## Akkermansia muciniphila Amuc_0166 Twitching motility protein

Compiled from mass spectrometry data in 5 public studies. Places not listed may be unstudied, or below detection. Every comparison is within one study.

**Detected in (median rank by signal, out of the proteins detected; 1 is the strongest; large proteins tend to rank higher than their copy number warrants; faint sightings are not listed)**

  cultured cells  rank 280 of 710 (3 studies, 210 to 350)
  feces (Mus musculus with Bacteroides caecimuris with Akkermansia muciniphila)  rank 2000 of 3900 (1 study)

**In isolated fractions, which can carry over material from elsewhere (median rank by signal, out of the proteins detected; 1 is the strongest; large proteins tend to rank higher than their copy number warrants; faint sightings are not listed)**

  cultured cells, extracellular vesicles  rank 200 of 1200 (1 study)
  cultured cells, EV-free supernatant  rank 190 of 1000 (1 study)

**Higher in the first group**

  feces of gnotobiotic mice colonized with Bacteroides caecimuris; added Akkermansia muciniphila vs Bacteroides caecimuris alone, in control mice: quantified only in wild type, +Akkermansia (n=6)
  feces of gnotobiotic mice colonized with Bacteroides caecimuris; added Akkermansia muciniphila vs Bacteroides caecimuris alone, in Hsp60-deleted mice: quantified only in Hsp60 deletion, +Akkermansia (n=6)